**Zea mays OBAP2A Oil body-associated protein 2A [B4FFK9]**

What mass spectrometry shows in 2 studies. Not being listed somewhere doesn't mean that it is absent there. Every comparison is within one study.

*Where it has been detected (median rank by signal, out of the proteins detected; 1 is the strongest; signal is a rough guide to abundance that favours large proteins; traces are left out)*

* embryo: #290 of 1400 (1 study)

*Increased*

* mature embryo vs immature embryo [mature zygotic embryos of maize Tuxpeño VS-535 vs immature zygotic embryos of maize Tuxpeño VS-535]: quantified only in Mature embryo (n=3)
* PEG osmotic stress vs control in tolerant line [leaves of popcorn maize seedlings of the osmotic-tolerant inbred line 1824-2]: quantified only in Tolerant PEG (n=3)